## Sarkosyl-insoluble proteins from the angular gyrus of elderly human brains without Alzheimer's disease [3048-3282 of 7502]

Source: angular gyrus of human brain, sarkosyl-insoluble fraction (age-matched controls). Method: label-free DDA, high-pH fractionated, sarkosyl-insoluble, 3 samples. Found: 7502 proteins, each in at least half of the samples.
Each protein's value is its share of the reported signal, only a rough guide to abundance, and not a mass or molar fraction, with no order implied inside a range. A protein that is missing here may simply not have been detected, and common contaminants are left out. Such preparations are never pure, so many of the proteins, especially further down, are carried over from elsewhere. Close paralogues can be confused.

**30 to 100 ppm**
- ABCC4 (ATP-binding cassette sub-family C member 4)  known location: basolateral cell membrane and apical cell membrane
- ACADL (Long-chain specific acyl-CoA dehydrogenase, mitochondrial)  known location: mitochondrion
- ACTR1A (Alpha-centractin)  known location: cytoplasm and cytoskeleton
- ADCY3 (Adenylate cyclase type 3)  known location: cell membrane and cytoplasm
- ADHFE1 (Hydroxyacid-oxoacid transhydrogenase, mitochondrial)  known location: mitochondrion
- ADSS2 (Adenylosuccinate synthetase isozyme 2)  known location: cytoplasm and mitochondrion
- AGMAT (Guanidino acid hydrolase, mitochondrial)  known location: mitochondrion
- AKAP8L (A-kinase anchor protein 8-like)  known location: nucleus and pml body
- ANKLE2 (Ankyrin repeat and LEM domain-containing protein 2)  known location: endoplasmic reticulum
- ANKMY2 (Ankyrin repeat and MYND domain-containing protein 2)  known location: cell projection and cilium
- ANKRD27 (Ankyrin repeat domain-containing protein 27)  known location: early endosome and late endosome
- AP3B1 (AP-3 complex subunit beta-1)  known location: cytoplasmic vesicle and clathrin-coated vesicle membrane
- APC (Adenomatous polyposis coli protein)  known location: cell junction and adherens junction
- ARHGAP17 (Rho GTPase-activating protein 17)  known location: membrane and cytoplasm
- ARHGEF9 (Rho guanine nucleotide exchange factor 9)  known location: cytoplasm and postsynaptic density
- ARSB (Arylsulfatase B)  known location: lysosome and cell surface
- ASAP2 (Arf-GAP with SH3 domain, ANK repeat and PH domain-containing protein 2)  known location: cytoplasm and Golgi
- ASH1L (Histone-lysine N-methyltransferase ASH1L)  known location: nucleus and cell junction
- ASS1 (Argininosuccinate synthase)  known location: cytoplasm and cytosol
- ATP5F1E (ATP synthase F(1) complex subunit epsilon, mitochondrial)  known location: mitochondrion
- ATP6V1G2 (V-type proton ATPase subunit G 2)  known location: melanosome and cytoplasmic vesicle
- ATRNL1 (Attractin-like protein 1)  known location: membrane
- B3GLCT (Beta-1,3-glucosyltransferase)  known location: endoplasmic reticulum
- BAZ1B (Tyrosine-protein kinase BAZ1B)  known location: nucleus
- BCAM (Basal cell adhesion molecule)  known location: cell membrane
- BCAR3 (Breast cancer anti-estrogen resistance protein 3)  known location: cytoplasm and cell junction
- BGN (Biglycan)  known location: secreted and extracellular space
- BPGM (Bisphosphoglycerate mutase)
- BPNT1 (3'(2'),5'-bisphosphate nucleotidase 1)
- CACNA1I (Voltage-dependent T-type calcium channel subunit alpha-1I)  known location: membrane
- CAPZA1 (F-actin-capping protein subunit alpha-1)  known location: cytoplasm and cytoskeleton
- CARHSP1 (Calcium-regulated heat-stable protein 1)  known location: cytoplasm and p-body
- CC2D1B (Coiled-coil and C2 domain-containing protein 1B)  known location: nucleus
- CDS2 (Phosphatidate cytidylyltransferase 2)  known location: endoplasmic reticulum
- CELF4 (CUGBP Elav-like family member 4)  known location: nucleus and cytoplasm
- CEMIP (Cell migration-inducing and hyaluronan-binding protein)  known location: nucleus and cytoplasm
- CGN (Cingulin)  known location: cell junction and tight junction
- CGNL1 (Cingulin-like protein 1)  known location: cell junction and tight junction
- CHORDC1 (Cysteine and histidine-rich domain-containing protein 1)
- CHRD (Chordin)  known location: secreted
- CIAO1 (Probable cytosolic iron-sulfur protein assembly protein CIAO1)  known location: cytoplasm
- CKMT2 (Creatine kinase S-type, mitochondrial)  known location: mitochondrion
- CLSTN3 (Calsyntenin-3)  known location: postsynaptic cell membrane and endoplasmic reticulum
- CNTN3 (Contactin-3)  known location: cell membrane
- COX6B1 (Cytochrome c oxidase subunit 6B1)  known location: mitochondrion
- COX7A2 (Cytochrome c oxidase subunit 7A2, mitochondrial)  known location: mitochondrion
- CST3 (Cystatin-C)  known location: secreted
- CTSB (Cathepsin B)  known location: lysosome and melanosome
- CYP4X1 (Cytochrome P450 4X1)  known location: endoplasmic reticulum and microsome membrane
- CYP51A1 (Lanosterol 14-alpha demethylase)  known location: endoplasmic reticulum and microsome membrane
- CYTH4 (Cytohesin-4)  known location: cell membrane
- D2HGDH (D-2-hydroxyglutarate dehydrogenase, mitochondrial)  known location: mitochondrion
- DAP3 (Small ribosomal subunit protein mS29)  known location: mitochondrion
- DCAF10 (DDB1- and CUL4-associated factor 10)
- DCP1B (mRNA-decapping enzyme 1B)  known location: cytoplasm and nucleus
- DCTN5 (Dynactin subunit 5)  known location: cytoplasm and cytoskeleton
- DDX20 (Probable ATP-dependent RNA helicase DDX20)  known location: cytoplasm and nucleus
- DENND4A (C-myc promoter-binding protein)  known location: nucleus
- DNAJC30 (DnaJ homolog subfamily C member 30, mitochondrial)  known location: mitochondrion
- DNAJC7 (DnaJ homolog subfamily C member 7)  known location: cytoplasm and nucleus
- DNMBP (Dynamin-binding protein)  known location: cytoplasm and Golgi
- DNPH1 (5-hydroxymethyl-dUMP N-hydrolase)  known location: cytoplasm and nucleus
- DPP7 (Dipeptidyl peptidase 2)  known location: lysosome and cytoplasmic vesicle
- DPY19L1 (Protein C-mannosyl-transferase DPY19L1)  known location: endoplasmic reticulum
- DYSF (Dysferlin)  known location: cell membrane and sarcolemma
- EIF5B (Eukaryotic translation initiation factor 5B)  known location: cytoplasm
- ERAL1 (GTPase Era, mitochondrial)  known location: mitochondrion
- ERP44 (Endoplasmic reticulum resident protein 44)  known location: endoplasmic reticulum
- ETF1 (Eukaryotic peptide chain release factor subunit 1)  known location: cytoplasm
- EVL (Ena/VASP-like protein)  known location: cytoplasm and cytoskeleton
- EXOG (Nuclease EXOG, mitochondrial)  known location: mitochondrion
- FAM114A2 (Protein FAM114A2)
- FAM120C (Constitutive coactivator of PPAR-gamma-like protein 2)
- FIBP (Acidic fibroblast growth factor intracellular-binding protein)  known location: nucleus and endomembrane system
- FKBP1A (Peptidyl-prolyl cis-trans isomerase FKBP1A)  known location: cytoplasm and cytosol
- FKBP3 (Peptidyl-prolyl cis-trans isomerase FKBP3)  known location: nucleus
- FOXP1 (Forkhead box protein P1)  known location: nucleus
- FOXRED1 (FAD-dependent oxidoreductase domain-containing protein 1)  known location: mitochondrion
- GABRD (Gamma-aminobutyric acid receptor subunit delta)  known location: cell membrane
- GALNS (N-acetylgalactosamine-6-sulfatase)  known location: lysosome
- GET4 (Golgi to ER traffic protein 4 homolog)  known location: cytoplasm and cytosol
- GIPC1 (PDZ domain-containing protein GIPC1)  known location: cytoplasm and membrane
- GLDN (Gliomedin)  known location: cell membrane and cell projection
- GLIPR2 (Golgi-associated plant pathogenesis-related protein 1)  known location: Golgi
- GNA12 (Guanine nucleotide-binding protein subunit alpha-12)  known location: cell membrane and lateral cell membrane
- GNS (N-acetylglucosamine-6-sulfatase)  known location: lysosome
- GPR162 (Probable G-protein coupled receptor 162)  known location: cell membrane
- GRAMD1A (Protein Aster-A)  known location: endoplasmic reticulum and cell membrane
- H1-2 (Histone H1.2)  known location: nucleus and chromosome
- HACE1 (E3 ubiquitin-protein ligase HACE1)  known location: Golgi and cytoplasm
- HAX1 (HCLS1-associated protein X-1)  known location: mitochondrion and endoplasmic reticulum
- HEATR5B (HEAT repeat-containing protein 5B)  known location: cytoplasm and perinuclear region
- HECTD3 (E3 ubiquitin-protein ligase HECTD3)  known location: cytoplasm and perinuclear region
- HERC5 (E3 ISG15--protein ligase HERC5)  known location: cytoplasm and perinuclear region
- HIBCH (3-hydroxyisobutyryl-CoA hydrolase, mitochondrial)  known location: mitochondrion
- HLA-A (HLA class I histocompatibility antigen, A alpha chain)  known location: cell membrane and endoplasmic reticulum
- HMGB1 (High mobility group protein B1)  known location: nucleus and chromosome
- HSPA1L (Heat shock 70 kDa protein 1-like)
- HTATSF1 (17S U2 SnRNP complex component HTATSF1)  known location: nucleus and chromosome
- IFIT5 (Interferon-induced protein with tetratricopeptide repeats 5)  known location: cell projection and ruffle membrane
- ITIH2 (Inter-alpha-trypsin inhibitor heavy chain H2)  known location: secreted
- ITPKB (Inositol-trisphosphate 3-kinase B)  known location: cytoplasm and cytoskeleton
- KANK3 (KN motif and ankyrin repeat domain-containing protein 3)
- KCND2 (A-type voltage-gated potassium channel KCND2)  known location: cell membrane and cell projection
- KEAP1 (Kelch-like ECH-associated protein 1)  known location: cytoplasm and nucleus
- KMT2A (Histone-lysine N-methyltransferase 2A)  known location: nucleus
- LAMB1 (Laminin subunit beta-1)  known location: secreted and extracellular space
- LRRC14 (Leucine-rich repeat-containing protein 14)  known location: cytoplasm
- LTBP1 (Latent-transforming growth factor beta-binding protein 1)  known location: secreted and extracellular space
- LYPLA2 (Acyl-protein thioesterase 2)  known location: cytoplasm
- LZTFL1 (Leucine zipper transcription factor-like protein 1)  known location: cytoplasm
- MAP1LC3A (Microtubule-associated protein 1 light chain 3 alpha)  known location: cytoplasmic vesicle and autophagosome membrane
- MARK3 (MAP/microtubule affinity-regulating kinase 3)  known location: cell membrane and cell projection
- MCU (Calcium uniporter protein, mitochondrial)  known location: mitochondrion
- MFN1 (Mitofusin-1)  known location: mitochondrion and cytoplasm
- MNDA (Myeloid cell nuclear differentiation antigen)  known location: nucleus and cytoplasm
- MOCS3 (Adenylyltransferase and sulfurtransferase MOCS3)  known location: cytoplasm and cytosol
- MRPL2 (Large ribosomal subunit protein uL2m)  known location: mitochondrion
- MRPL37 (Large ribosomal subunit protein mL37)  known location: mitochondrion
- MRPS12 (Small ribosomal subunit protein uS12m)  known location: mitochondrion
- MRPS35 (Small ribosomal subunit protein mS35)  known location: mitochondrion
- MTPAP (Poly(A) RNA polymerase, mitochondrial)  known location: cytoplasm and mitochondrion
- MTRR (Methionine synthase reductase)  known location: cytoplasm
- MYG1 (MYG1 exonuclease)  known location: nucleus and nucleoplasm
- NAP1L1 (Nucleosome assembly protein 1-like 1)  known location: nucleus and melanosome
- NAT10 (RNA cytidine acetyltransferase)  known location: nucleus and nucleolus
- NCOR2 (Nuclear receptor corepressor 2)  known location: nucleus
- NCS1 (Neuronal calcium sensor 1)  known location: Golgi and postsynaptic density
- NDE1 (Nuclear distribution protein nudE homolog 1)  known location: cytoplasm and cytoskeleton
- NDUFAF2 (NADH dehydrogenase [ubiquinone] 1 alpha subcomplex assembly factor 2)  known location: mitochondrion
- NDUFS8 (NADH dehydrogenase [ubiquinone] iron-sulfur protein 8, mitochondrial)  known location: mitochondrion
- NEURL4 (Neuralized-like protein 4)  known location: cytoplasm and cytoskeleton
- NOL9 (Polynucleotide 5'-hydroxyl-kinase NOL9)  known location: nucleus and nucleolus
- NOLC1 (Nucleolar and coiled-body phosphoprotein 1)  known location: nucleus and nucleolus
- NPLOC4 (Nuclear protein localization protein 4 homolog)  known location: cytoplasm and cytosol
- NRBP2 (Nuclear receptor-binding protein 2)  known location: cytoplasm
- NUDCD3 (NudC domain-containing protein 3)
- NUDT5 (ADP-sugar pyrophosphatase)  known location: nucleus
- NUP188 (Nucleoporin NUP188)  known location: nucleus and nuclear pore complex
- OLFML1 (Olfactomedin-like protein 1)  known location: secreted
- PABPC4 (Polyadenylate-binding protein 4)  known location: cytoplasm
- PCDH17 (Protocadherin-17)  known location: cell membrane
- PCDH8 (Protocadherin-8)  known location: cell membrane and cell projection
- PDGFRB (Platelet-derived growth factor receptor beta)  known location: cell membrane and cytoplasmic vesicle
- PDS5B (Sister chromatid cohesion protein PDS5 homolog B)  known location: nucleus
- PES1 (Pescadillo homolog)  known location: nucleus and nucleolus
- PIK3C2B (Phosphatidylinositol 4-phosphate 3-kinase C2 domain-containing subunit beta)  known location: microsome and cell membrane
- PIKFYVE (1-phosphatidylinositol 3-phosphate 5-kinase)  known location: endosome membrane and early endosome membrane
- PIP4P1 (Type 1 phosphatidylinositol 4,5-bisphosphate 4-phosphatase)  known location: late endosome membrane and lysosome
- PLEKHG5 (Pleckstrin homology domain-containing family G member 5)  known location: cytoplasm and perinuclear region
- PLK2 (Serine/threonine-protein kinase PLK2)  known location: cytoplasm and cytoskeleton
- PLXNB3 (Plexin-B3)  known location: cell membrane
- PNCK (Calcium/calmodulin-dependent protein kinase type 1B)  known location: cytoplasm and nucleus
- PNN (Pinin)  known location: nucleus and cell junction
- PNP (Purine nucleoside phosphorylase)  known location: cytoplasm
- PPP1R12C (Protein phosphatase 1 regulatory subunit 12C)  known location: cytoplasm and cytoskeleton
- PPP1R14A (Protein phosphatase 1 regulatory subunit 14A)  known location: cytoplasm
- PPP1R21 (Protein phosphatase 1 regulatory subunit 21)  known location: early endosome
- PRICKLE2 (Prickle-like protein 2)  known location: nucleus
- PRPF4 (U4/U6 small nuclear ribonucleoprotein Prp4)  known location: nucleus
- PRPF6 (Pre-mRNA-processing factor 6)  known location: nucleus and nucleoplasm
- PTBP1 (Polypyrimidine tract-binding protein 1)  known location: nucleus
- RAB23 (Ras-related protein Rab-23)  known location: cell membrane and cytoplasm
- RAB31 (Ras-related protein Rab-31)  known location: Golgi and early endosome
- RBM28 (RNA-binding protein 28)  known location: nucleus and nucleolus
- REEP5 (Receptor expression-enhancing protein 5)  known location: endoplasmic reticulum and sarcoplasmic reticulum membrane
- RGS14 (Regulator of G-protein signaling 14)  known location: nucleus and pml body
- RICTOR (Rapamycin-insensitive companion of mTOR)  known location: cell membrane and endoplasmic reticulum
- RNMT (mRNA cap guanine-N(7) methyltransferase)  known location: nucleus
- RPL36 (Large ribosomal subunit protein eL36)  known location: cytoplasm and cytosol
- RPS12 (Small ribosomal subunit protein eS12)  known location: cytoplasm and nucleus
- RRAGA (Ras-related GTP-binding protein A)  known location: cytoplasm and nucleus
- RTN4R (Reticulon-4 receptor)  known location: cell membrane and membrane raft
- RUSC2 (AP-4 complex accessory subunit RUSC2)  known location: cytoplasm and cytosol
- RWDD2A (RWD domain-containing protein 2A)
- SCAF1 (Splicing factor, arginine/serine-rich 19)  known location: nucleus
- SEMA4C (Semaphorin-4C)  known location: postsynaptic density membrane and cytoplasmic vesicle
- SERPINH1 (Serpin H1)  known location: endoplasmic reticulum
- SEZ6L2 (Seizure 6-like protein 2)  known location: cell membrane and endoplasmic reticulum
- SH3GL1 (Endophilin-A2)  known location: cytoplasm and early endosome membrane
- SIN3A (Paired amphipathic helix protein Sin3a)  known location: nucleus and nucleolus
- SLC25A27 (Mitochondrial uncoupling protein 4)  known location: mitochondrion
- SLC32A1 (Vesicular inhibitory amino acid transporter)  known location: cytoplasmic vesicle membrane and presynapse
- SLITRK4 (SLIT and NTRK-like protein 4)  known location: membrane and cell membrane
- SLMAP (Sarcolemmal membrane-associated protein)  known location: cell membrane and sarcolemma
- SNRPA1 (U2 small nuclear ribonucleoprotein A')  known location: nucleus
- SNRPF (Small nuclear ribonucleoprotein F)  known location: cytoplasm and cytosol
- SNX12 (Sorting nexin-12)  known location: membrane
- SNX15 (Sorting nexin-15)  known location: cytoplasm and membrane
- SNX18 (Sorting nexin-18)  known location: endomembrane system and endosome membrane
- SOD3 (Extracellular superoxide dismutase [Cu-Zn])  known location: secreted and extracellular space
- SORCS3 (VPS10 domain-containing receptor SorCS3)  known location: cell membrane and synaptic cell membrane
- SPAG9 (C-Jun-amino-terminal kinase-interacting protein 4)  known location: cytoplasm and perinuclear region
- SPG7 (Mitochondrial inner membrane m-AAA protease component paraplegin)  known location: mitochondrion
- SQOR (Sulfide:quinone oxidoreductase, mitochondrial)  known location: mitochondrion
- SRP9 (Signal recognition particle 9 kDa protein)  known location: cytoplasm
- SSR4 (Translocon-associated protein subunit delta)  known location: endoplasmic reticulum
- STAB1 (Stabilin-1)  known location: membrane
- STARD7 (StAR-related lipid transfer protein 7, mitochondrial)  known location: mitochondrion
- STAT5B (Signal transducer and activator of transcription 5B)  known location: cytoplasm and nucleus
- STMN1 (Stathmin)  known location: cytoplasm and cytoskeleton
- STRADA (STE20-related kinase adapter protein alpha)  known location: nucleus and cytoplasm
- STRADB (STE20-related kinase adapter protein beta)  known location: nucleus and cytoplasm
- SUN2 (SUN domain-containing protein 2)  known location: nucleus and endosome membrane
- TACO1 (Translational activator of cytochrome c oxidase 1)  known location: mitochondrion
- TAX1BP3 (Tax1-binding protein 3)  known location: cytoplasm and nucleus
- TCERG1 (Transcription elongation regulator 1)  known location: nucleus
- TIGAR (Fructose-2,6-bisphosphatase TIGAR)  known location: cytoplasm and nucleus
- TMEM106B (Transmembrane protein 106B)  known location: late endosome membrane and lysosome
- TMEM245 (Transmembrane protein 245)  known location: membrane
- TNKS (Poly [ADP-ribose] polymerase tankyrase-1)  known location: cytoplasm and Golgi
- TPR (Nucleoprotein TPR)  known location: nucleus and nuclear pore complex
- TRA2B (Transformer-2 protein homolog beta)  known location: nucleus
- TRAF6 (TNF receptor-associated factor 6)  known location: cytoplasm and cell cortex
- TRAPPC14 (Trafficking protein particle complex subunit 14)  known location: cytoplasm and cytoskeleton
- TRHDE (Thyrotropin-releasing hormone-degrading ectoenzyme)  known location: membrane
- TTC28 (Tetratricopeptide repeat protein 28)  known location: cytoplasm and cytoskeleton
- TTC5 (Tetratricopeptide repeat protein 5)  known location: nucleus and cytoplasm
- TTC9B (Tetratricopeptide repeat protein 9B)
- U2AF1 (Splicing factor U2AF 35 kDa subunit)  known location: nucleus
- UBA3 (NEDD8-activating enzyme E1 catalytic subunit)
- UBE2K (Ubiquitin-conjugating enzyme E2 K)  known location: cytoplasm
- USP25 (Ubiquitin carboxyl-terminal hydrolase 25)  known location: cytoplasm and nucleus
- USP4 (Ubiquitin carboxyl-terminal hydrolase 4)  known location: cytoplasm and nucleus
- VASP (Vasodilator-stimulated phosphoprotein)  known location: cytoplasm and cytoskeleton
- VWA1 (von Willebrand factor A domain-containing protein 1)  known location: secreted and extracellular space
- WDR45 (WD repeat domain phosphoinositide-interacting protein 4)  known location: preautophagosomal structure and cytoplasm
- WDR54 (WD repeat-containing protein 54)  known location: vesicle and cytoplasm
- WDR6 (tRNA (34-2'-O)-methyltransferase regulator WDR6)  known location: cytoplasm
- WIPF2 (WAS/WASL-interacting protein family member 2)  known location: cytoplasm and cytoskeleton
- ZC3H14 (Zinc finger CCCH domain-containing protein 14)  known location: nucleus and cytoplasm
- ZNF326 (DBIRD complex subunit ZNF326)  known location: nucleus
- ZNF365 (Protein ZNF365)  known location: cytoplasm and cytoskeleton
- ZNF483 (Zinc finger protein 483)  known location: nucleus
- ZSCAN18 (Zinc finger and SCAN domain-containing protein 18)  known location: nucleus